Adenosine kinase (LOC107904077) in Gossypium hirsutum

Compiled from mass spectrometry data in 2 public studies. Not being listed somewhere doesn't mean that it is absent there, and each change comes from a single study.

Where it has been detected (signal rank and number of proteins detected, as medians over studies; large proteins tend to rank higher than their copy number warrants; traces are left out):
• pollen, binucleate microspore stage: no. 270 of 4500 (1 study)
• mature pollen: no. 410 of 4400 (1 study)
• anther: no. 390 of 3100 (1 study)
• pollen, uninucleate microspore stage: no. 860 of 4400 (1 study)
• pollen, tetrad stage: no. 1100 of 4400 (1 study)
• pollen: no. 540 of 810 (1 study)
• leaf: no. 1700 of 3000 (1 study)